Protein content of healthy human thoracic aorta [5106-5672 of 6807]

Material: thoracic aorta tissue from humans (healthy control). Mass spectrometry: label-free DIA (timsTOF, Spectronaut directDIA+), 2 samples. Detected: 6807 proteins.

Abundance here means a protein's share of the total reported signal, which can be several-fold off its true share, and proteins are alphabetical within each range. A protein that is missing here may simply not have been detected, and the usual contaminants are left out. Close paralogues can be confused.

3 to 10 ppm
symbol,accession
AACS,Q86V21
ABHD13,Q7L211
ACBD5,A0A7I2V2M2
AFG2A,Q8NB90
AHCTF1,Q8WYP5
AKAP17A,Q02040
ALG14,Q96F25
ALKBH5,Q6P6C2
ALOXE3,Q9BYJ1
AMOTL1,Q8IY63
ANAPC1,Q9H1A4
ANAPC5,Q9UJX4
ANGPTL7,O43827
ANK3,Q12955
AP5Z1,O43299
APOC4,P55056
ARFRP1,Q13795
ARHGAP12,Q8IWW6
ARHGAP35,Q9NRY4
ARHGAP5,Q13017
ARHGAP6,O43182
ARHGEF11,O15085
ARHGEF40,Q8TER5
ARL5A,Q9Y689
ASCC1,Q8N9N2
ASCC2,Q9H1I8
ASF1A,Q9Y294
ATAT1,Q5SQI0
ATP13A3,Q9H7F0
ATP8A1,Q9Y2Q0
B4DLN1,B4DLN1
B4GAT1,O43505
BAIAP2,Q9UQB8
BAK1,Q16611
BARGIN,Q6ZT62
BBS2,Q9BXC9
BCR,P11274
BLOC1S3,Q6QNY0
BLTP1,Q2LD37
BLTP3B,A0JNW5
BNIP2,Q12982
BOLA2,Q9H3K6
BOP1,Q14137
BRD8,Q9H0E9
BRMS1L,Q5PSV4
BTN3A2,P78410
C11orf98,E9PRG8
C6orf136,Q5SQH8
CAMK1D,Q8IU85
CAMKK1,Q8N5S9
CAMKK2,Q96RR4
CAMLG,P49069
CASP6,P55212
CASP7,P55210
CASTOR1,Q8WTX7
CBL,P22681
CCDC3,Q9BQI4
CCDC88A,Q3V6T2
CCPG1,Q9ULG6
CD82,P27701
CD99,P14209
CDK5,Q00535
CDK8/CDK19,P49336
CENPB,P07199
CETP,P11597
CHD2,O14647
CHMP4C,Q96CF2
CHMP7,Q8WUX9
CHPF,Q8IZ52
CHRAC1,Q9NRG0
CHST12,Q9NRB3
CHST3,Q7LGC8
CIZ1,Q9ULV3
CLN5,O75503
CLN8,Q9UBY8
CLUH,A0A494C0R8
CNOT1,A5YKK6
CNTN3,Q9P232
CNTNAP1,P78357
COG4,Q9H9E3
COMMD7,Q86VX2
COX11,Q9Y6N1
COX18,Q8N8Q8
COX7A2L,COX7R_HUMAN
CPNE4,Q96A23
CRBN,Q96SW2
CRISP3,P54108
CRLF1,O75462
CRLF3,Q8IUI8
CRMP1,E9PD68
CRYM,Q14894
CSNK1G2,K7ESB6
CTCF,P49711
CTDSPL2,Q05D32
CTSL,P07711
CUX1,P39880
CXorf38,Q8TB03
CYLD,Q9NQC7
DCK,P27707
DCUN1D3,Q8IWE4
DDX24,Q9GZR7
DENND2B,P78524
DENND5A,Q6IQ26
DGAT2,Q96PD7
DHRS13,Q6UX07
DHX29,Q7Z478
DHX36,Q9H2U1
DHX40,Q8IX18
DIMT1,Q9UNQ2
DIPK2A,Q8NDZ4
DIS3L2,Q8IYB7
DLGAP4,Q9Y2H0
DMAC2L,Q99766
DNAAF5,Q86Y56
DNAJB14,Q8TBM8
DNAJC16,Q9Y2G8
DOCK6,Q96HP0
DPCD,Q9BVM2
DTX3L,Q8TDB6
DUSP12,Q9UNI6
DUSP14,O95147
DVL3,Q92997
DYNC1I1,O14576
DYRK1A,Q13627
EBF1,Q9UH73
EFL1,Q7Z2Z2
EFNA5,P52803
EIF4E3,Q8N5X7
EIF4G3,O43432
EIF5B,O60841
EMB,Q6PCB8
ENPP2,Q13822
EPB41L5,Q9HCM4
ERI1,Q8IV48
EXT2,Q93063
EXTL2,Q9UBQ6
FADS1,O60427
FAF1,Q9UNN5
FAM177A1,Q8N128
FAM210A,Q96ND0
FAM210B,Q96KR6
FAM50A,Q14320
FAM91A1,Q658Y4
FAT1,Q14517
FAT4,A0A6Q8JR05
FBXL8,Q96CD0
FES,P07332
FGF1,P05230
FGF23,Q9GZV9
FGR,P09769
FHIT,P49789
FIP1L1,A0A994J3I9
FKBP11,Q9NYL4
FKRP,Q9H9S5
FMO4,P31512
FNTB,P49356
FOXRED1,Q96CU9
FRG1,Q14331
FRMD4A,Q9P2Q2
FRYL,O94915
FUT11,FUT11_HUMAN
GALC,P54803
GAS1,P54826
GAS2L1,Q99501
GDAP1,Q8TB36
GDPD5,Q8WTR4
GET1-SH3BGR,A0A3B3ITX9
GFOD2,Q3B7J2
GFRA2,O00451
GGACT,Q9BVM4
GIGYF2,Q6Y7W6
GIMAP7,Q8NHV1
GLT8D2,Q9H1C3
GNA14,O95837
GNB1L,Q9BYB4
GNL3,Q9BVP2
GNPNAT1,Q96EK6
GNPTG,Q9UJJ9
GOLPH3L,Q9H4A5
GOPC,Q9HD26
GOSR1,O95249
GP1BA,P07359
GP9,P14770
GRPEL1,Q9HAV7
GTDC1,Q4AE62
GTF3C3,Q9Y5Q9
GTPBP10,A4D1E9
GTPBP6,O43824
GYG2,O15488
HABP4,Q5JVS0
HAX1,O00165
HDAC3,O15379
HDAC4,P56524
HDAC6,Q9UBN7
HGF,P14210
HLTF,Q14527
HMG20A,Q9NP66
HMGN5,P82970
HPS6,Q86YV9
HS2ST1,Q7LGA3
HSPB2,Q16082
HSPBP1,Q9NZL4
HYAL2,Q12891
IFIT1,P09914
IFT122,Q9HBG6
IGHV3-23,P01764
IGHV3-64,A0A075B6Q5
IGLV9-49,A0A0B4J1Y8
IGSF1,Q8N6C5
IL1RN,P18510
IL3RA,P26951
INTS13,Q9NVM9
INTS3,Q68E01
IP6K1,Q92551
IPO4,Q8TEX9
IRF2BPL,Q9H1B7
ITM2C,Q9NQX7
ITPK1,Q13572
ITPR3,Q14573
ITPRID2,P28290
IVNS1ABP,Q9Y6Y0
IWS1,Q96ST2
JAK2,O60674
JMJD8,Q96S16
JMY,Q8N9B5
KANK4,Q5T7N3
KAT7,O95251
KATNA1,O75449
KCNK17,Q96T54
KDELR1,P24390
KIAA0930,Q6ICG6
KIF1B,O60333
KLHL36,Q8N4N3
KLK10,O43240
KPNA2,P52292
KYAT1,Q16773
LGALS7,P47929
LGALSL,Q3ZCW2
LGI4,Q8N135
LIG3,P49916
LRIG1,Q96JA1
LRRC41,Q15345
LRRC58,Q96CX6
LSM3,P62310
LSM5,Q9Y4Y9
MAFG,O15525
MAGI1,Q96QZ7
MALT1,Q9UDY8
MAN1B1,Q9UKM7
MAP2K6,P52564
MAP3K3,Q99759
MAP3K7,O43318
MAPK10,A0A1P0B7D2
MAPK7,Q13164
MARCHF6,O60337
MARCO,Q9UEW3
MARK1,Q9P0L2
MARK2,Q7KZI7
MAST4,O15021
MAT1A,Q00266
MBD1,Q9UIS9
MBP,P02686
MCF2L,O15068
MCM2,P49736
MCM7,P33993
MED4,Q9NPJ6
MEIS1/MEIS2,O00470
MEN1,O00255
METRN,Q9UJH8
METTL13,Q8N6R0
METTL16,Q86W50
MGRN1,O60291
Mgu,P10746
MID2,Q9UJV3
MIF4GD,A9UHW6
MINDY1,Q8N5J2
MLF2,Q15773
MOCS2,O96007
MOCS3,O95396
MORC2,Q9Y6X9
MRM3,Q9HC36
MROH1,Q8NDA8
MRPL16,Q9NX20
MRPL34,Q9BQ48
MRPL35,Q9NZE8
MRPS14,O60783
MRPS15,P82914
MRPS31,Q92665
MRPS35,P82673
MRPS5,P82675
MSH6,P52701
MSTO1,Q9BUK6
MTMR3,Q13615
MTUS2,Q5JR59
MTX3,Q5HYI7
MVK,Q03426
MYL6B,P14649
MYO18B,Q8IUG5
MYO1G,B0I1T2
NAA16,Q6N069
NAA25,Q14CX7
NAALAD2,Q9Y3Q0
NAGLU,P54802
NAIP,A0A0G2JNC7
NAV1,Q8NEY1
NCBP1,Q09161
NCOA7,Q8NI08
NDC1,Q9BTX1
NDUFA5,Q16718
NECTIN1,Q15223
NEDD1,Q8NHV4
NEDD4L,A0A6Q8PG51
NEK1,Q96PY6
NELFCD,Q8IXH7
NEO1,Q92859
NEU2,Q9Y3R4
NFATC1,O95644
NFX1,Q12986
NLE1,Q9NVX2
NOC2L,Q9Y3T9
NOL7,Q9UMY1
NOL9,Q5SY16
NOMO1,Q15155
NOP2,P46087
NPM3,O75607
NR2F2,P24468
NR3C1,P04150
NRDC,O43847
NSUN4,Q96CB9
NT5C3A,Q9H0P0
NTAN1,Q96AB6
NUCB1,Q02818
NUDT14,O95848
OGFR,Q9NZT2
OPHN1,O60890
OPTN,Q96CV9
OSBPL11,Q9BXB4
OSBPL5,Q9H0X9
OSGEP,Q9NPF4
OTUD6B,Q8N6M0
OTUD7B,Q6GQQ9
OTULINL,Q9NUU6
P3H3,Q8IVL6
PACS2,Q86VP3
PAFAH1B3,Q15102
PALD1,Q9ULE6
PBRM1,Q86U86
PBX1,P40424
PCDHGB5,Q9Y5G0
PCDHGC3,Q9UN70
PCIF1,Q9H4Z3
PCMTD1,Q96MG8
PCNT,O95613
PDE1A,P54750
PDE4D,Q08499
PDE6A,P16499
PDZRN3,Q9UPQ7
PEAR1,Q5VY43
PEX5,P50542
PGP,A6NDG6
PHC3,Q8NDX5
PHIP,Q8WWQ0
PHKA1,P46020
PI16,Q6UXB8
PIK3CA,P42336
PLA2G4B/JMJD7,P0C869
PLCB1,Q9NQ66
PLEKHF2,Q9H8W4
PLXNA2,O75051
PNKP,Q96T60
POGZ,Q7Z3K3
POLD2,A0A8V8TN07
POLG,P54098
POLR1B,Q9H9Y6
POLR3C,Q9BUI4
PPP2R5B,Q15173
PPP4R1,Q8TF05
PPP4R2,Q9NY27
PRKCH,P24723
PRKD2,Q9BZL6
PRRC2A,P48634
PRRC2C,Q9Y520
PRTFDC1,Q9NRG1
PRXL2B,Q8TBF2
PSTPIP2,Q9H939
PTEN,P60484
PTPN12,Q05209
PTPN2,P17706
PURG,Q9UJV8
PUS1,Q9Y606
PXMP4,Q9Y6I8
PYCARD,Q9ULZ3
PYCR1,P32322
QKI,Q96PU8
RAB28,P51157
RABEP1,Q15276
RALGAPA1,Q6GYQ0
RANBP6,O60518
RANBP9,Q96S59
RASA1,P20936
RAVER1,Q8IY67
RBM12B,Q8IXT5
RBMS1,P29558
RBSN,Q9H1K0
RCBTB2,O95199
RCSD1,Q6JBY9
REPS1,Q96D71
RETREG2,Q8NC44
RFC2,P35250
RGL2,O15211
RHBDD1,Q8TEB9
RHOQ,P17081
RICTOR,Q6R327
RIN3,Q8TB24
RIPK2,O43353
RLIG1,Q8N999
RNF114,Q9Y508
RNF121,Q9H920
RNF13,O43567
RNF31,Q96EP0
RNF40,O75150
RNF41,Q9H4P4
ROGDI,Q9GZN7
RPAP1,Q9BWH6
RPF1,Q9H9Y2
RPL7L1,Q6DKI1
RPP30,P78346
RPTOR,Q8N122
RTRAF,Q9Y224
RUFY2,Q8WXA3
S100A16,Q96FQ6
SAMD9,Q5K651
SAT2,Q96F10
SC5D,O75845
SCAF4,O95104
SDC4,P31431
SDHD,O14521
SDR9C7,Q8NEX9
SELENOF,O60613
SELENOO,Q9BVL4
SELENOS,Q9BQE4
SELENOW,P63302
SELP,P16109
SENP3,Q9H4L4
SERPINA12,Q8IW75
SERPINB13,Q9UIV8
SERPINB2,P05120
SERPINB7,O75635
SF3B4,Q15427
SFT2D3,Q587I9
SGTB,Q96EQ0
SIK3,Q9Y2K2
SLAMF6,Q96DU3
SLC12A9,Q9BXP2
SLC17A5,Q9NRA2
SLC1A3,P43003
SLC25A19,Q9HC21
SLC25A33,Q9BSK2
SLC25A40,Q8TBP6
SLC38A7,Q9NVC3
SLC39A14,Q15043
SLIT2,O94813
SMAD4,Q13485
SMAP2,Q8WU79
SMARCC1,Q92922
SNAP29,O95721
SNCA,P37840
SNIP1,Q8TAD8
SNRPC,P09234
SNUPN,O95149
SNX21,Q969T3
SNX7,Q9UNH6
SP1,P08047
SPAST,Q9UBP0
SPATS2L,Q9NUQ6
SPIN1,Q9Y657
SPINT2,O43291
SPPL2B,Q8TCT7
SPRYD3,Q8NCJ5
SRBD1,Q8N5C6
SRGAP2,O75044
SRPK1,Q96SB4
STARD5,Q9NSY2
STARD7,Q9NQZ5
STK11IP,Q8N1F8
STK38,Q15208
STK39,Q9UEW8
STX3,Q13277
STXBP5,Q5T5C0
SULF1,Q8IWU6
SUPT6H,Q7KZ85
SYK,P43405
SYNJ1,O43426
SYNJ2,O15056
TAB2,Q9NYJ8
TAOK2,Q9UL54
TBC1D8B,Q0IIM8
TBCEL,Q5QJ74
TBCK,Q8TEA7
TCAF1,Q9Y4C2
TECPR1,Q7Z6L1
TECPR2,O15040
TFCP2,Q12800
TFIP11,Q9UBB9
TGFB2,P61812
THNSL1,Q8IYQ7
THOC5,Q13769
TLE3,Q04726
TMCC1,O94876
TMEM184C,Q9NVA4
TMEM47,Q9BQJ4
TMEM94,Q12767
TMT1B,Q6UX53
TOMM40L,Q969M1
TOR3A,Q9H497
TPD52L1,Q16890
TPST2,O60704
TRABD,Q9H4I3
TRAF2,Q12933
TRIM2,A0A6Q8PEY7
TRIM56,Q9BRZ2
TRIR,Q9BQ61
TSC22D2,O75157
TTC27,Q6P3X3
TTC5,Q8N0Z6
TUBGCP6,Q96RT7
TUT4,Q5TAX3
TXNDC11,Q6PKC3
TXNIP,Q9H3M7
TXNRD3,Q86VQ6
UBAC2,Q8NBM4
UBAP2L,Q14157
UBE2R2,Q712K3
UBE4B,O95155
UBR3,Q6ZT12
UBR5,O95071
UGGT2,Q9NYU1
UNC93B1,Q9H1C4
UQCC2,Q9BRT2
USP13,Q92995
VAV1,P15498
VPS39,Q96JC1
VPS41,P49754
VPS53,Q5VIR6
WASF3,Q9UPY6
WASHC2A,Q641Q2
WDFY2,Q96P53
WDR33,Q9C0J8
WDR45,Q9Y484
WDR45B,Q5MNZ6
WWOX,Q9NZC7
XPO4,Q9C0E2
YLPM1,P49750
YTHDC1,Q96MU7
YTHDC2,Q9H6S0
ZBTB20,Q9HC78
ZC3H11A,O75152
ZC3H18,Q86VM9
ZC3H7B,Q9UGR2
ZC3HC1,Q86WB0
ZCCHC8,Q6NZY4
ZER1,Q7Z7L7
ZMYND11,Q15326
ZNF384,Q8TF68
ZNF600,Q6ZNG1
ZNF706,H0YAP1
ZNF76/ZNF143,P36508